# Sus scrofa HIP1R (Huntingtin interacting protein 1 related)

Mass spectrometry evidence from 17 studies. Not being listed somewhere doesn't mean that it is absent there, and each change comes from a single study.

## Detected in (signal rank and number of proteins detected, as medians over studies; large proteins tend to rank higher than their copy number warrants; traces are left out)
  pituitary gland | no. 1300 of 6400 (1 study)
  anterior pituitary cells | no. 1300 of 6400 (1 study)
  cerebral cortex | no. 1200 of 4600 (1 study)
  lung | no. 1200 of 4600 (1 study)
  caudate nucleus | no. 1300 of 5100 (1 study)
  oocytes | no. 790 of 1700 (1 study)
  endometrium | no. 1400 of 5100 (1 study)
  lung lower lobe | no. 1200 of 3200 (1 study)
  lung upper lobe | no. 1300 of 2900 (1 study)
  pancreas | no. 2000 of 6500 (2 studies, 1100 to 2900)
  lung | no. 1600 of 4200 (2 studies, 1300 to 1900)
  stomach pylorus | no. 1400 of 3000 (1 study)
  peripheral blood mononuclear cells | no. 1500 of 2800 (1 study)
  jejunum | no. 1900 of 3500 (1 study)
  pancreatic ductal organoids | no. 3100 of 8300 (1 study)
  liver | no. 2700 of 5600 (1 study)
  duodenum | no. 2200 of 3500 (1 study)
  distal colon | no. 2200 of 3200 (1 study)
  cecum | no. 2500 of 3500 (1 study)
  left ventricle | no. 3200 of 5000 (1 study)
  right atrium | no. 3400 of 5200 (1 study)
  left atrium | no. 3400 of 5200 (1 study)

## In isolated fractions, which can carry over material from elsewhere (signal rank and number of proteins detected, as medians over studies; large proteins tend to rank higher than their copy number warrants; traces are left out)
  gastric parietal cells, tubulovesicles | no. 470 of 2400 (1 study)